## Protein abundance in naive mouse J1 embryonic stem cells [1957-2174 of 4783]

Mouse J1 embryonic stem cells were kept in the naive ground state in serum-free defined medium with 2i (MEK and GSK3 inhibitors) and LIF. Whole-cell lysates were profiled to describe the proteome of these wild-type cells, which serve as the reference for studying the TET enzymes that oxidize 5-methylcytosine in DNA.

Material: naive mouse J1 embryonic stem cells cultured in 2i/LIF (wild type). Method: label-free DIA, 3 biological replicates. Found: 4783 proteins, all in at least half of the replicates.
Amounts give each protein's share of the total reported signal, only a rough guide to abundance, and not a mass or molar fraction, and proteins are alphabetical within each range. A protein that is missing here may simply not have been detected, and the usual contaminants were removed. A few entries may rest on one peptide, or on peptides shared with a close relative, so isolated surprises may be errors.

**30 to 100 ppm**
4931406C07Rik Ester hydrolase C11orf54 homolog
Abt1 Activator of basal transcription 1
Acy1 Aminoacylase-1
Adissp Adipose-secreted signaling protein
Adnp Activity-dependent neuroprotector homeobox protein
Afg3l2 Mitochondrial inner membrane m-AAA protease component AFG3L2
Ak4 Adenylate kinase 4, mitochondrial
Anxa4 Annexin A4
Arf4 ADP-ribosylation factor 4
Arpc3 Actin-related protein 2/3 complex subunit 3
Atxn10 Ataxin-10
Bacc1 BPTF-associated chromatin complex component 1
Bcam Basal cell adhesion molecule
Brox BRO1 domain-containing protein BROX
C1d Nuclear nucleic acid-binding protein C1D
Capn1 Calpain-1 catalytic subunit
Carnmt1 Carnosine N-methyltransferase
Ccna2 Cyclin-A2
Cct6b T-complex protein 1 subunit zeta-2
Cd2ap CD2-associated protein
Cdc34 Ubiquitin-conjugating enzyme E2 R1
Cdh1 Cadherin-1
Cenpv Centromere protein V
Chmp3 Charged multivesicular body protein 3
Chmp4b Charged multivesicular body protein 4b
Chordc1 Cysteine and histidine-rich domain-containing protein 1
Clasp1 CLIP-associating protein 1
Cnpy3 Protein canopy homolog 3
Copg1 Coatomer subunit gamma-1
Cops7a COP9 signalosome complex subunit 7a
Cpsf4 Cleavage and polyadenylation specificity factor subunit 4
Cryzl1 Quinone oxidoreductase-like protein 1
Cul3 Cullin-3
Cyp51a1 Lanosterol 14-alpha demethylase
D8Ertd738e Leydig cell tumor 10 kDa protein homolog
Dars2 Aspartate--tRNA ligase, mitochondrial
Dcaf13 DDB1- and CUL4-associated factor 13
Ddx51 ATP-dependent RNA helicase DDX51
Dido1 Death-inducer obliterator 1
Dnajc13 DnaJ heat shock protein family (Hsp40) member C13
Dnmt3a DNA (cytosine-5)-methyltransferase 3A
Dppa4 Developmental pluripotency-associated protein 4
Dpysl2 Dihydropyrimidinase-related protein 2
Edc3 Enhancer of mRNA-decapping protein 3
Eif2ak2 Interferon-induced, double-stranded RNA-activated protein kinase
Eif2b4 Translation initiation factor eIF2B subunit delta
Elp2 Elongator complex protein 2
Elp5 Elongator complex protein 5
Emc1 ER membrane protein complex subunit 1
Epha2 Ephrin type-A receptor 2
Ephx2 Bifunctional epoxide hydrolase 2
Exoc4 Exocyst complex component 4
Fah Fumarylacetoacetase
Fkbp9 Peptidyl-prolyl cis-trans isomerase FKBP9
Flot1 Flotillin-1
Fmr1 Fragile X messenger ribonucleoprotein 1
Fxn Frataxin, mitochondrial
Gadd45gip1 Large ribosomal subunit protein mL64
Glb1 Beta-galactosidase
Glipr2 Golgi-associated plant pathogenesis-related protein 1
Glrx5 Glutaredoxin-related protein 5, mitochondrial
Gm10324
Gmppb Mannose-1-phosphate guanylyltransferase catalytic subunit beta
Gnas Guanine nucleotide-binding protein G(s) subunit alpha isoforms short
Golph3 Golgi phosphoprotein 3
Gpn1 GPN-loop GTPase 1
Grm7 Metabotropic glutamate receptor 7
Gstm3 Glutathione S-transferase Mu 3
Gtf2b Transcription initiation factor IIB
H2bc26/H2bu2 Histone H2B type 3-B
Hars2 Histidine--tRNA ligase, mitochondrial
Hdac2 Histone deacetylase 2
Hdgfl2 Hepatoma-derived growth factor-related protein 2
Hip1 Huntingtin-interacting protein 1
Hmox1 Heme oxygenase 1
Hunk Hormonally up-regulated neu tumor-associated kinase
Ifitm3 Interferon-induced transmembrane protein 3
Ist1 IST1 homolog
Itsn1 Intersectin-1
Katna1 Katanin p60 ATPase-containing subunit A1
Kgd4 Alpha-ketoglutarate dehydrogenase component 4
Kif22 Kinesin-like protein KIF22
Kif2a Kinesin-like protein KIF2A
Kpna1 Importin subunit alpha-5
Kti12 Protein KTI12 homolog
Ktn1 Kinectin 1
Lamtor3 Ragulator complex protein LAMTOR3
Lman2 Vesicular integral-membrane protein VIP36
Lsg1 Large subunit GTPase 1 homolog
Luc7l2 Putative RNA-binding protein Luc7-like 2
Luzp1 Leucine zipper protein 1
Lzic Protein LZIC
Mapk3 Mitogen-activated protein kinase 3
Mcrs1 Microspherule protein 1
Med7 Mediator of RNA polymerase II transcription subunit 7
Mfap1a/Mfap1b Microfibrillar-associated protein 1A
Mlec Malectin
Mocs1 Molybdenum cofactor biosynthesis protein 1
Mphosph8 M-phase phosphoprotein 8
Mpi Mannose-6-phosphate isomerase
Mpst 3-mercaptopyruvate sulfurtransferase
Mrpl1 Large ribosomal subunit protein uL1m
Mrpl12 Large ribosomal subunit protein bL12m
Mrpl3 Large ribosomal subunit protein uL3m
Mtarc2 Mitochondrial amidoxime reducing component 2
Mtch2 Mitochondrial carrier homolog 2
Ncapd3 Condensin-2 complex subunit D3
Ncbp1 Nuclear cap-binding protein subunit 1
Ndufa12 NADH dehydrogenase [ubiquinone] 1 alpha subcomplex subunit 12
Ndufa13 NADH dehydrogenase [ubiquinone] 1 alpha subcomplex subunit 13
Ndufaf1 Complex I intermediate-associated protein 30, mitochondrial
Ndufaf2 NADH dehydrogenase [ubiquinone] 1 alpha subcomplex assembly factor 2
Ndufs7 NADH dehydrogenase [ubiquinone] iron-sulfur protein 7, mitochondrial
Nelfe Negative elongation factor E
Nnt NAD(P) transhydrogenase, mitochondrial
Noc2l Nucleolar complex protein 2 homolog
Nol8 Nucleolar protein 8
Nrdc Nardilysin
Nsd1 Histone-lysine N-methyltransferase, H3 lysine-36 specific
Nufip2 FMR1-interacting protein NUFIP2
Nup37 Nucleoporin Nup37
Nup88 Nuclear pore complex protein Nup88
Ogdhl 2-oxoglutarate dehydrogenase-like, mitochondrial
Orc1 Origin recognition complex subunit 1
Oxct1 Succinyl-CoA:3-ketoacid coenzyme A transferase 1, mitochondrial
Pak1 non-specific serine/threonine protein kinase
Pak4 Serine/threonine-protein kinase PAK 4
Pam16 Mitochondrial import inner membrane translocase subunit TIM16
Pawr PRKC apoptosis WT1 regulator protein
Pdhx Pyruvate dehydrogenase protein X component, mitochondrial
Pdk3 [Pyruvate dehydrogenase (acetyl-transferring)] kinase isozyme 3, mitochondrial
Pgm1 Phosphoglucomutase-1
Pitrm1 Presequence protease, mitochondrial
Pkn1 Serine/threonine-protein kinase N1
Plec Plectin
Plekha2 Pleckstrin homology domain-containing family A member 2
Pnkp Bifunctional polynucleotide phosphatase/kinase
Poldip2 Polymerase delta-interacting protein 2
Pole3 DNA polymerase epsilon subunit 3
Polr2g DNA-directed RNA polymerase II subunit RPB7
Ppie Peptidyl-prolyl cis-trans isomerase E
Ppil3 Peptidyl-prolyl cis-trans isomerase-like 3
Ppm1b Protein phosphatase 1B
Ppme1 Protein phosphatase methylesterase 1
Preb Guanine nucleotide-exchange factor SEC12
Prmt7 Protein arginine N-methyltransferase 7
Prpf31 U4/U6 small nuclear ribonucleoprotein Prp31
Psg27 Pregnancy-specific beta-1-glycoprotein 27
Psmd5 26S proteasome non-ATPase regulatory subunit 5
Ptgr2 Prostaglandin reductase 2
Ptpn23 Tyrosine-protein phosphatase non-receptor type 23
Pura Transcriptional activator protein Pur-alpha
Pus1 Pseudouridylate synthase 1 homolog
Pwp2 Periodic tryptophan protein 2 homolog
Qrich1 Glutamine-rich 1
Rab10 Ras-related protein Rab-10
Rab9a Ras-related protein Rab-9A
Rbbp5 Retinoblastoma-binding protein 5
Rbfox2 RNA binding protein fox-1 homolog 2
Rbm22 Pre-mRNA-splicing factor RBM22
Rcl1 RNA 3'-terminal phosphate cyclase-like protein
Renbp N-acylglucosamine 2-epimerase
Riok1 Serine/threonine-protein kinase RIO1
Rpn2 Dolichyl-diphosphooligosaccharide--protein glycosyltransferase subunit 2
Rrp36 rRNA biogenesis protein RRP36
Rrp7a Ribosomal RNA-processing protein 7 homolog A
Rtf1 RNA polymerase-associated protein RTF1 homolog
Scaf8 SR-related and CTD-associated factor 8
Scd2 Stearoyl-CoA desaturase 2
Sec23ip SEC23-interacting protein
Senp3 Sentrin-specific protease 3
Serpinh1 Serpin H1
Setd3 Actin-histidine N-methyltransferase
Sh3gl2 Endophilin-A1
Sil1 Nucleotide exchange factor SIL1
Sipa1l2 Signal-induced proliferation-associated 1-like protein 2
Slc2a1 Solute carrier family 2, facilitated glucose transporter member 1
Slc4a1ap Solute carrier family 4 (anion exchanger), member 1, adaptor protein
Slc7a3 Cationic amino acid transporter 3
Smarcad1 SWI/SNF-related matrix-associated actin-dependent regulator of chromatin subfamily A containing DEAD/H box 1
Snrnp40 U5 small nuclear ribonucleoprotein 40 kDa protein
Spag7 Sperm-associated antigen 7
Spc25 Kinetochore protein Spc25
Spen Msx2-interacting protein
Spryd4 SPRY domain-containing protein 4
Sumo2 Small ubiquitin-related modifier 2
Tbc1d2b TBC1 domain family member 2B
Tdp1 Tyrosyl-DNA phosphodiesterase 1
Tet1 Methylcytosine dioxygenase TET1
Tex10 Testis-expressed protein 10
Thumpd3 tRNA (guanine(6)-N(2))-methyltransferase THUMP3
Timm8b Mitochondrial import inner membrane translocase subunit Tim8 B
Tjp1 Tight junction protein 1
Tle3 Transducin-like enhancer protein 3
Tmem263 Transmembrane protein 263
Tnks1bp1 182 kDa tankyrase-1-binding protein
Toe1 Target of EGR1 protein 1
Trim24 Transcription intermediary factor 1-alpha
Trim33 E3 ubiquitin-protein ligase TRIM33
Trmt6 tRNA (adenine(58)-N(1))-methyltransferase non-catalytic subunit TRM6
Ttc5 Tetratricopeptide repeat protein 5
Uba5 Ubiquitin-like modifier-activating enzyme 5
Ube2b Ubiquitin-conjugating enzyme E2 B
Ube2r2 Ubiquitin-conjugating enzyme E2 R2
Ubl7 Ubiquitin-like protein 7
Ugdh UDP-glucose 6-dehydrogenase
Utp6 U3 small nucleolar RNA-associated protein 6 homolog
Vapb Vesicle-associated membrane protein-associated protein B
Vma22 Vacuolar ATPase assembly protein VMA22
Vps25 Vacuolar protein-sorting-associated protein 25
Wdr3 WD repeat-containing protein 3
Wdr77 Methylosome protein WDR77
Wtap Pre-mRNA-splicing regulator WTAP
Xpot Exportin-T
Yrdc Threonylcarbamoyl-AMP synthase
Znf622 Cytoplasmic 60S subunit biogenesis factor ZNF622
Znf638 Zinc finger protein 638
Znhit6 Box C/D snoRNA protein 1